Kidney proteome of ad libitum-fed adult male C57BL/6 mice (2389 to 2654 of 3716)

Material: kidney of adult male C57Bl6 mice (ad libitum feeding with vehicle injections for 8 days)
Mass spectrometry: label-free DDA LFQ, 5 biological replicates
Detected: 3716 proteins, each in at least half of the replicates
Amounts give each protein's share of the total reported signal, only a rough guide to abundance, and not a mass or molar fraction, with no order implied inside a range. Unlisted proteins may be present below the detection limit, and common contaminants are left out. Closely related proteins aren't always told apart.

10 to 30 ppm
Mth938 domain-containing protein (Aamdc); ATP-binding cassette sub-family F member 2 (Abcf2); ATP-binding cassette sub-family F member 3 (Abcf3); Acylphosphatase-2 (Acyp2); ADP-ribosylhydrolase ARH3 (Adprs); Aftiphilin (Aftph); Arf-GAP domain and FG repeat-containing protein 2 (Agfg2); AH receptor-interacting protein (Aip); AP-1 complex subunit mu-2 (Ap1m2); Amyloid-beta precursor protein (App); ADP-ribosylation factor GTPase-activating protein 1 (Arfgap1); ADP-ribosylation factor-like protein 6 (Arl6); ADP-ribosylation factor-like protein 8B (Arl8b); Aspartyl/asparaginyl beta-hydroxylase (Asph); Endoplasmic reticulum transmembrane helix translocase (Atp13a1); V-type proton ATPase 116 kDa subunit a 1 (Atp6v0a1); ATP synthase mitochondrial F1 complex assembly factor 1 (Atpaf1).
BRISC and BRCA1-A complex member 2 (Babam2); Branched-chain-amino-acid aminotransferase, cytosolic (Bcat1); Bcl-2-like protein 1 (Bcl2l1); BolA-like protein 3 (Bola3); Protein BRICK1 (Brk1); Biotinidase (Btd); C4b-binding protein (C4bpa); Complement C5 (C5); Complement component C8 alpha chain (C8a); Carbonic anhydrase 14 (Ca14); Carbonic anhydrase 15 (Ca15); PAT complex subunit CCDC47 (Ccdc47); Cadherin-1 (Cdh1); Cadherin-related family member 2 (Cdhr2); Cadherin-related family member 5 (Cdhr5); Cyclin-dependent kinase 5 (Cdk5); Cyclin-dependent kinase inhibitor 1B (Cdkn1b).
CDKN2A-interacting protein (Cdkn2aip); Cysteine dioxygenase type 1 (Cdo1); Ceramide synthase 2 (Cers2); Pyrethroid hydrolase Ces2e (Ces2e); Craniofacial development protein 1 (Cfdp1); Coiled-coil-helix-coiled-coil-helix domain-containing protein 7 (Chchd7); CDGSH iron-sulfur domain-containing protein 2 (Cisd2); CLIP-associating protein 2 (Clasp2); CAP-Gly domain-containing linker protein 1 (Clip1); Putative lipid scramblase CLPTM1 (Clptm1); Cytochrome c oxidase assembly factor 5 (Coa5); Coatomer subunit zeta-2 (Copz2); Carboxypeptidase N subunit 2 (Cpn2); Serine/threonine-protein phosphatase CPPED1 (Cpped1); Complement component receptor 1-like protein (Cr1l); Cystatin-C (Cst3); C-terminal-binding protein 2 (Ctbp2).
CTP synthase 2 (Ctps2); Cullin-4B (Cul4b); NADH-cytochrome b5 reductase 1 (Cyb5r1); Aspartate--tRNA ligase, mitochondrial (Dars2); DCN1-like protein 1 (Dcun1d1); ATP-dependent RNA helicase DDX42 (Ddx42); ATP-dependent RNA helicase DHX29 (Dhx29); Diablo IAP-binding mitochondrial protein (Diablo); Protein diaphanous homolog 1 (Diaph1); DnaJ homolog subfamily B member 1 (Dnajb1); D-aminoacyl-tRNA deacylase 1 (Dtd1); Dynein light chain Tctex-type 1 (Dynlt1); Dysferlin (Dysf); 3-beta-hydroxysteroid-Delta(8),Delta(7)-isomerase (Ebp); Endothelial differentiation-related factor 1 (Edf1); EF-hand domain-containing protein D1 (Efhd1); Elongation factor-like GTPase 1 (Efl1).
Pro-epidermal growth factor (Egf); Epidermal growth factor receptor (Egfr); EARP and GARP complex-interacting protein 1 (Eipr1); Endoglin (Eng); Endoplasmic reticulum-Golgi intermediate compartment protein 1 (Ergic1); ERO1-like protein alpha (Ero1a); Extended synaptotagmin-1 (Esyt1); Exocyst complex component 1 (Exoc1); Exocyst complex component 3 (Exoc3); Exocyst complex component 8 (Exoc8); Coagulation factor IX (F9); Fatty-acid amide hydrolase 1 (Faah); Phenylalanine--tRNA ligase, mitochondrial (Fars2); L-fucose kinase (Fcsk); Fragile X messenger ribonucleoprotein 1 (Fmr1); Fascin (Fscn1); Lysosomal alpha-glucosidase (Gaa).
Polypeptide N-acetylgalactosaminyltransferase 11 (Galnt11); Polypeptide N-acetylgalactosaminyltransferase 3 (Galnt3); Guanylate-binding protein 3 (Gbp3); Growth hormone-inducible transmembrane protein (Ghitm); ARF GTPase-activating protein GIT1 (Git1); Glycolipid transfer protein (Gltp); Mannose-1-phosphate guanylyltransferase regulatory subunit alpha (Gmppa); Guanine nucleotide-binding protein G(i) subunit alpha-1 (Gnai1); Alanine aminotransferase 1 (Gpt); Progranulin (Grn); Glycogen synthase kinase-3 beta (Gsk3b); Guanylate cyclase activator 2B (Guca2b); Guanylate cyclase D (Gucy2d); Glycogenin-1 (Gyg1); Histidine--tRNA ligase, mitochondrial (Hars2); HCLS1-associated protein X-1 (Hax1); HEAT repeat-containing protein 5B (Heatr5b).
Protein HEXIM1 (Hexim1); Adenosine 5'-monophosphoramidase HINT3 (Hint3); Hippocalcin-like protein 1 (Hpcal1); HCLS1-binding protein 3 (Hs1bp3); Inositol monophosphatase 2 (Impa2); Integrin alpha-3 (Itga3); Integral membrane protein 2B (Itm2b); Protein ITPRID2 (Itprid2); Intersectin-1 (Itsn1); Inward rectifier potassium channel 16 (Kcnj16); Importin subunit alpha-7 (Kpna6); Lysosome-associated membrane glycoprotein 2 (Lamp2); Ragulator complex protein LAMTOR2 (Lamtor2); Glutathione S-transferase LANCL1 (Lancl1); La-related protein 1 (Larp1); La-related protein 4 (Larp4); G-protein coupled receptor-associated protein LMBRD2 (Lmbrd2).
Lipoprotein lipase (Lpl); Leucine-rich repeat-containing protein 1 (Lrrc1); Leucine-rich repeat flightless-interacting protein 1 (Lrrfip1); U6 snRNA-associated Sm-like protein LSm2 (Lsm2); U6 snRNA-associated Sm-like protein LSm8 (Lsm8); Lymphocyte antigen 6C1 (Ly6c1/Ly6c2); Mannosyl-oligosaccharide 1,2-alpha-mannosidase IA (Man1a1); Mannosyl-oligosaccharide 1,2-alpha-mannosidase IB (Man1a2); Alpha-mannosidase 2C1 (Man2c1); Multiple coagulation factor deficiency protein 2 homolog (Mcfd2); Calcium uniporter protein, mitochondrial (Mcu); Methyl-CpG-binding protein 2 (Mecp2); LRP chaperone MESD (Mesd); Melanoma inhibitory activity protein 2 (Mia2); Transport and Golgi organization protein 1 homolog (Mia3); Mitochondrial intermediate peptidase (Mipep); Corrinoid adenosyltransferase MMAB (Mmab).
ER membrane protein complex subunit 5 (Mmgt1); Multimerin-2 (Mmrn2); Adenylyltransferase and sulfurtransferase MOCS3 (Mocs3); Large ribosomal subunit protein uL11m (Mrpl11); Large ribosomal subunit protein uL14m (Mrpl14); Large ribosomal subunit protein bL17m (Mrpl17); Large ribosomal subunit protein bL19m (Mrpl19); Large ribosomal subunit protein uL24m (Mrpl24); Large ribosomal subunit protein uL4m (Mrpl4); Large ribosomal subunit protein mL50 (Mrpl50); Large ribosomal subunit protein bL9m (Mrpl9); Small ribosomal subunit protein uS15m (Mrps15); Small ribosomal subunit protein mS40 (Mrps18b); Small ribosomal subunit protein uS3m (Mrps24); Small ribosomal subunit protein bS1m (Mrps28); Small ribosomal subunit protein mS34 (Mrps34); Microsomal triglyceride transfer protein large subunit (Mttp).
Major urinary protein 3 (Mup3/Mup4); N-alpha-acetyltransferase 50 (Naa50); N-acetyl-D-glucosamine kinase (Nagk); NADH dehydrogenase [ubiquinone] 1 alpha subcomplex assembly factor 3 (Ndufaf3); Adaptin ear-binding coat-associated protein 2 (Necap2); NHL repeat-containing protein 2 (Nhlrc2); NIF3-like protein 1 (Nif3l1); NLR family member X1 (Nlrx1); Nucleolar and coiled-body phosphoprotein 1 (Nolc1); RNA cytosine C(5)-methyltransferase NSUN2 (Nsun2); 5'-nucleotidase (Nt5e); NEDD8 ultimate buster 1 (Nub1); Nuclear pore complex protein Nup98-Nup96 (Nup98); Oxysterol-binding protein-related protein 1 (Osbpl1a); Serine/threonine-protein kinase PAK 1 (Pak1); 2',5'-phosphodiesterase 12 (Pde12); Peroxisomal ATPase PEX1 (Pex1).
Peroxisomal biogenesis factor 3 (Pex3); Peroxisomal targeting signal 1 receptor (Pex5); Prefoldin subunit 2 (Pfdn2); Prefoldin subunit 6 (Pfdn6); Phosphatidylserine decarboxylase proenzyme, mitochondrial (Pisd); Patatin-like phospholipase domain-containing protein 6 (Pnpla6); Protein phosphatase 1F (Ppm1f); Protein phosphatase methylesterase 1 (Ppme1); Protein phosphatase inhibitor 2 (Ppp1r2); 5'-AMP-activated protein kinase catalytic subunit alpha-2 (Prkaa2); 5'-AMP-activated protein kinase subunit beta-1 (Prkab1); cAMP-dependent protein kinase catalytic subunit beta (Prkacb); Pre-mRNA-processing factor 40 homolog A (Prpf40a); Pre-mRNA-processing factor 6 (Prpf6); Protein PRRC1 (Prrc1); Protein PRRC2C (Prrc2c); 26S proteasome non-ATPase regulatory subunit 10 (Psmd10).
Paraspeckle component 1 (Pspc1); Peptidyl-tRNA hydrolase 2, mitochondrial (Ptrh2); Poly(U)-binding-splicing factor PUF60 (Puf60); Ras-related protein Rab-5A (Rab5a); Ras-related protein Rab-5B (Rab5b); Rab GTPase-activating protein 1 (Rabgap1); Rab-like protein 6 (Rabl6); mRNA export factor (Rae1); Ras-related protein Ral-A (Rala); Ral GTPase-activating protein subunit beta (Ralgapb); Ras-related protein Rap-1A (Rap1a); RNA-binding protein 8A (Rbm8a); RAB11-binding protein RELCH (Relch); Riboflavin kinase (Rfk); RAB7A-interacting MON1-CCZ1 complex subunit 1 (Rimoc1); RNA-binding protein with serine-rich domain 1 (Rnps1); Large ribosomal subunit protein eL24 (Rpl24).
Large ribosomal subunit protein eL34 (Rpl34); Large ribosomal subunit protein uL29 (Rpl35); Reticulon-1 (Rtn1); Protein S100-A4 (S100a4); Syndecan-4 (Sdc4); Stromal cell-derived factor 2 (Sdf2); Succinate dehydrogenase assembly factor 2, mitochondrial (Sdhaf2); Septin-4 (Septin4); Plasma protease C1 inhibitor (Serping1); Superkiller complex protein 8 (Skic8); Solute carrier family 12 member 7 (Slc12a7); Mitochondrial glutamate carrier 1 (Slc25a22); Proton-coupled zinc antiporter SLC30A9, mitochondrial (Slc30a9); Sodium- and chloride-dependent taurine transporter (Slc6a6); Sodium/calcium exchanger 1 (Slc8a1); Stromal membrane-associated protein 1 (Smap1); Synaptosomal-associated protein 47 (Snap47).
U2 small nuclear ribonucleoprotein B'' (Snrpb2); Sorting nexin-17 (Snx17); Sorting nexin-29 (Snx29); Sorting nexin-8 (Snx8); Protein SON (Son); Sequestosome-1 (Sqstm1); Steroid receptor RNA activator 1 (Sra1); Signal transducer and activator of transcription 1 (Stat1); Serine/threonine-protein kinase 38 (Stk38); Activated RNA polymerase II transcriptional coactivator p15 (Sub1); Surfeit locus protein 1 (Surf1); Transforming acidic coiled-coil-containing protein 2 (Tacc2); TBC1 domain family member 9B (Tbc1d9b); Tubulin-specific chaperone D (Tbcd); Transcription elongation regulator 1 (Tcerg1); Transforming growth factor-beta-induced protein ig-h3 (Tgfbi); Acyl-coenzyme A thioesterase THEM4 (Them4).
Nucleolysin TIAR (Tial1); Mitochondrial import inner membrane translocase subunit Tim23 (Timm23); Transmembrane protein 256 (Tmem256); Mitochondrial import receptor subunit TOM40 homolog (Tomm40); Mitochondrial import receptor subunit TOM5 homolog (Tomm5); Trafficking protein particle complex subunit 11 (Trappc11); Trafficking protein particle complex subunit 3 (Trappc3); Trafficking protein particle complex subunit 6B (Trappc6b); TP53-regulated inhibitor of apoptosis 1 (Triap1); Thyroid receptor-interacting protein 6 (Trip6); Telomerase RNA component interacting RNase (Trir); Translin-associated protein X (Tsnax); Titin (Ttn); Thioredoxin domain-containing protein 12 (Txndc12); Ubiquilin-2 (Ubqln2); Ufm1-specific protease 2 (Ufsp2); Protein unc-119 homolog B (Unc119b).
Vacuolar protein sorting-associated protein 11 homolog (Vps11); Vacuolar protein sorting-associated protein 28 homolog (Vps28); Vacuolar protein sorting-associated protein 45 (Vps45); Vesicle transport through interaction with t-SNAREs homolog 1B (Vti1b); WASH complex subunit 5 (Washc5); Actin nucleation-promoting factor WASL (Wasl); WD repeat-containing protein 13 (Wdr13); WD repeat domain phosphoinositide-interacting protein 2 (Wipi2); Xanthine dehydrogenase/oxidase (Xdh); Tyrosine-protein kinase Yes (Yes1); CAAX prenyl protease 1 homolog (Zmpste24).